**Small-molecule and lipid content of mouse gastrocnemius muscle collected after cervical dislocation**

Gastrocnemius muscle was taken from fasted adult male C57BL/6J mice within minutes of death by cervical dislocation. It was frozen, extracted and profiled by HILIC LC-MS in negative ion mode. This drug-free method serves as a reference for how collection affects muscle metabolites.

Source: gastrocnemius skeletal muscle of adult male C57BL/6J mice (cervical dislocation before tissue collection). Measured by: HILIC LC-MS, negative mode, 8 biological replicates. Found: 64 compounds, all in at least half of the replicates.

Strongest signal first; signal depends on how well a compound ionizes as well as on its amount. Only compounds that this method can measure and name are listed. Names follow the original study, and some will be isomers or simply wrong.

Taurine; PI 38:4; PS 40:6; Hexose phosphate; PE 40:6; Glutathione; PC 38:6; PE 38:6; Malic acid; Stearic acid; ATP; Alanine; Palmitic acid; PE O-38:6; Glutamine; Phosphocreatine; Leucine or Isoleucine; Glutamic acid; PE O-40:6.
Glycerol 3-phosphate; PC 34:2; PC 36:4; Oleic acid; Arginine; N-Acetylornithine; Gluconic acid; ADP; PE 38:4; Phenylalanine; Citric acid; NAD+; PS 38:4; Aspartic acid; Pantothenic acid; Valine; myo-Inositol; Proline; Succinic acid.
Hypoxanthine; 4-Aminobenzoic acid or Anthranilic acid; Histidine; Tyrosine; Methionine; Lysine; Lactic acid; Tryptophan; Glutathione disulfide; AMP; Threonine; Glycine; Adenine; Asparagine; Acetoacetic acid; Uridine; Uracil; 3-Phosphoglyceric acid; 2-Oxoglutaric acid.
Xanthine; Citrulline; Ribulose 5-phosphate or Ribose 5-phosphate; Ornithine; Guanine; Serine; Xanthosine.

Taurine, which is abundant in skeletal muscle, leads the list, followed by phospholipids such as PI 38:4 and PS 40:6, and by glutathione. Hexose phosphates rank high, possibly reflecting glycogen breakdown in the minutes after death. Negative-mode peak areas depend on ionization, so ranks across chemical classes are approximate.